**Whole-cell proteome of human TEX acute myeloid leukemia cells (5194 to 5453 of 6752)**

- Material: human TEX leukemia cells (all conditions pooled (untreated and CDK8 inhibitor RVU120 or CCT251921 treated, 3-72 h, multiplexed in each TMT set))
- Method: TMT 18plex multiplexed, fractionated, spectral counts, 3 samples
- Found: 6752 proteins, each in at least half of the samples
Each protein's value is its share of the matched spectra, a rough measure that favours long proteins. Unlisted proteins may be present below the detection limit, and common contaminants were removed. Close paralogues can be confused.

5194. PHACTR4  30 ppm
5195. IBTK  30 ppm
5196. HMGN4  30 ppm
5197. EPHA4  30 ppm
5198. UBE2H  30 ppm
5199. EMB  30 ppm
5200. SKA3  30 ppm
5201. WDR20  30 ppm
5202. SPATS2  30 ppm
5203. CREB1/ATF1  30 ppm
5204. B4GALT3  30 ppm
5205. TRAF3IP3  30 ppm
5206. FGGY  30 ppm
5207. SLC29A1  30 ppm
5208. ABCA2  30 ppm
5209. OTUD6B  30 ppm
5210. NOG  30 ppm
5211. MIB1  30 ppm
5212. MRTFA  28 ppm
5213. MFHAS1  28 ppm
5214. STX12  28 ppm
5215. TNK2  28 ppm
5216. CSGALNACT2  28 ppm
5217. ATF2  28 ppm
5218. NUDT15  28 ppm
5219. AP4M1  28 ppm
5220. POMGNT1  28 ppm
5221. PSEN1/PSEN2  28 ppm
5222. POLE2  28 ppm
5223. RMC1  28 ppm
5224. PDCD7  28 ppm
5225. SURF2  28 ppm
5226. WEE1  28 ppm
5227. KAT5  28 ppm
5228. TRAPPC6B  28 ppm
5229. CDK17/CDK18  28 ppm
5230. KANSL2  28 ppm
5231. CLCN7  28 ppm
5232. SULT1A3/SULT1A4/SULT1A1/…  28 ppm
5233. CCDC43  28 ppm
5234. PLEKHF1  28 ppm
5235. ZNF865  28 ppm
5236. RNF181  28 ppm
5237. ZBTB8OS  28 ppm
5238. ZNF211/ZNF551  28 ppm
5239. CCNA2  28 ppm
5240. ANLN  28 ppm
5241. NTMT1  28 ppm
5242. TTF1  28 ppm
5243. EMC10  28 ppm
5244. SSBP3  28 ppm
5245. SNIP1  28 ppm
5246. CDAN1  28 ppm
5247. RPS29  28 ppm
5248. LIN7A/LIN7B/LIN7C  28 ppm
5249. ZNF148  28 ppm
5250. ATG12  28 ppm
5251. ALKBH6  28 ppm
5252. USP38  28 ppm
5253. TRIM58  28 ppm
5254. SAMD4B  28 ppm
5255. SPECC1/CARD14  28 ppm
5256. FCSK  28 ppm
5257. IFNGR1  28 ppm
5258. ARL15  28 ppm
5259. ARL6IP4  28 ppm
5260. IGSF8  28 ppm
5261. BUD23  28 ppm
5262. ZNF143  28 ppm
5263. MAP3K1  28 ppm
5264. ZNHIT3  28 ppm
5265. LARP1B  28 ppm
5266. MGST3  28 ppm
5267. CD46  28 ppm
5268. ARHGAP11B/ARHGAP11A  28 ppm
5269. PRR14L  28 ppm
5270. RWDD1  28 ppm
5271. DTD2  28 ppm
5272. ADGRG5  28 ppm
5273. HDAC7  28 ppm
5274. UBE2J1  28 ppm
5275. SLC35F6  28 ppm
5276. SCAI  28 ppm
5277. OSGEPL1  28 ppm
5278. AKT1S1  28 ppm
5279. ORC6  28 ppm
5280. RNPC3  28 ppm
5281. TMEM222  28 ppm
5282. GPSM3  28 ppm
5283. GPN1  28 ppm
5284. CHMP3  28 ppm
5285. MAU2  28 ppm
5286. MAP7D3  28 ppm
5287. LRRC14  28 ppm
5288. GATA2/GATA3/GATA4/…  28 ppm
5289. RBL1  28 ppm
5290. GTF2A1/GTF2A1L  28 ppm
5291. TFPT  28 ppm
5292. TMCO1  28 ppm
5293. FTSJ1  28 ppm
5294. PRXL2B  28 ppm
5295. KBTBD6/KBTBD7  28 ppm
5296. YRDC  28 ppm
5297. DGCR8  28 ppm
5298. SELENOF  28 ppm
5299. CARHSP1  28 ppm
5300. NDUFC1  28 ppm
5301. ABCD4  28 ppm
5302. CASP10  28 ppm
5303. RTN3  28 ppm
5304. AIDA  28 ppm
5305. CFAP410  28 ppm
5306. KDM6B  28 ppm
5307. SPRYD7  28 ppm
5308. CD69  28 ppm
5309. ARHGAP19  28 ppm
5310. EOGT  28 ppm
5311. MCRIP1  28 ppm
5312. ITGB1BP1  28 ppm
5313. NKAPD1  28 ppm
5314. MYC  28 ppm
5315. MTIF3  28 ppm
5316. CD59  28 ppm
5317. TMED3  28 ppm
5318. CES3  28 ppm
5319. RPP38  28 ppm
5320. ZMAT2  28 ppm
5321. MED13L  28 ppm
5322. CLTCL1  28 ppm
5323. PI4K2B  28 ppm
5324. PDCD2L  28 ppm
5325. CAMKK2  28 ppm
5326. OAS2  28 ppm
5327. CKAP2  28 ppm
5328. MED30  28 ppm
5329. RPL26L1  28 ppm
5330. MFSD1  28 ppm
5331. NMNAT3  28 ppm
5332. MAD2L2  28 ppm
5333. SGK3  28 ppm
5334. TMEM201  28 ppm
5335. CCNY  28 ppm
5336. NET1  28 ppm
5337. REEP5  28 ppm
5338. UBE2L6  28 ppm
5339. CENPE  28 ppm
5340. NOPCHAP1  28 ppm
5341. PLCH2/PLCH1  28 ppm
5342. CYP2S1  28 ppm
5343. CHLSN  28 ppm
5344. OSBPL11  28 ppm
5345. TACO1  28 ppm
5346. PLCXD1  28 ppm
5347. PEX5  28 ppm
5348. MPC2  28 ppm
5349. TMX4  28 ppm
5350. RNF169  28 ppm
5351. NFATC2IP  28 ppm
5352. WWP2  28 ppm
5353. CASS4  28 ppm
5354. IFRD2  28 ppm
5355. NAB2  28 ppm
5356. MIER3  28 ppm
5357. IAH1  28 ppm
5358. FAM32A  28 ppm
5359. NEPRO  28 ppm
5360. CCDC25  28 ppm
5361. GTSE1  28 ppm
5362. ANGPT1  25 ppm
5363. RTEL1  25 ppm
5364. GALNTL6/GALNT10  25 ppm
5365. R3HDM1/ARPP21  25 ppm
5366. WDSUB1  25 ppm
5367. NFKBIB  25 ppm
5368. RNF216  25 ppm
5369. RCCD1  25 ppm
5370. HMGN3  25 ppm
5371. FOXO3B/FOXO3  25 ppm
5372. POLL  25 ppm
5373. NHEJ1  25 ppm
5374. ABCB8  25 ppm
5375. TSPOAP1  25 ppm
5376. MTCL2  25 ppm
5377. TTC7A  25 ppm
5378. FAAP100  25 ppm
5379. METTL5  25 ppm
5380. PAIP2  25 ppm
5381. TMEM161A  25 ppm
5382. RASSF5  25 ppm
5383. RLIG1  25 ppm
5384. DEPDC5  25 ppm
5385. RFT1  25 ppm
5386. SLFN14  25 ppm
5387. ERG28  25 ppm
5388. AMBRA1  25 ppm
5389. LRCH1  25 ppm
5390. CYRIA  25 ppm
5391. IFIT3  25 ppm
5392. KLHL36  25 ppm
5393. SLC5A6  25 ppm
5394. CDK2AP1/CDK2AP2  25 ppm
5395. CETN3  25 ppm
5396. SEC11C  25 ppm
5397. INO80C  25 ppm
5398. MIEN1  25 ppm
5399. TTC3  25 ppm
5400. SLC4A7  25 ppm
5401. CLCN3/CLCN4  25 ppm
5402. CARMIL1  25 ppm
5403. CTC1  25 ppm
5404. RAB22A  25 ppm
5405. ZFYVE19  25 ppm
5406. PWWP3A  25 ppm
5407. ERICH1  25 ppm
5408. TMEM131L  25 ppm
5409. REV3L/SYNE2  25 ppm
5410. C2orf76  25 ppm
5411. GSTCD  25 ppm
5412. B4GALT5  25 ppm
5413. DERL2  25 ppm
5414. ZNF346  25 ppm
5415. STK3  25 ppm
5416. GEMIN8  25 ppm
5417. ZNF430  25 ppm
5418. SCAP  25 ppm
5419. DPH7  25 ppm
5420. CHST11  25 ppm
5421. ZNF800  25 ppm
5422. ORMDL3  25 ppm
5423. SIN3B  25 ppm
5424. SCRN3  25 ppm
5425. ZNF431  25 ppm
5426. ARL5B  25 ppm
5427. MAP2K5  25 ppm
5428. RAB44  25 ppm
5429. CENPX  25 ppm
5430. TSEN54  25 ppm
5431. PUS3  25 ppm
5432. STX16  25 ppm
5433. DCP1B  25 ppm
5434. AKNA  25 ppm
5435. TBC1D23  25 ppm
5436. PAFAH2  25 ppm
5437. CDC20  25 ppm
5438. WDR24  25 ppm
5439. TSEN15  25 ppm
5440. DUSP6  25 ppm
5441. BCL3  25 ppm
5442. EDEM1  25 ppm
5443. FAM177A1  25 ppm
5444. BAZ2B  25 ppm
5445. SS18L2  25 ppm
5446. PIK3C2A  25 ppm
5447. ORMDL2  25 ppm
5448. ETV3  25 ppm
5449. FKBPL  25 ppm
5450. TMEM126A  25 ppm
5451. CDK5RAP1  25 ppm
5452. ERG/FEV  25 ppm
5453. TXNDC17  25 ppm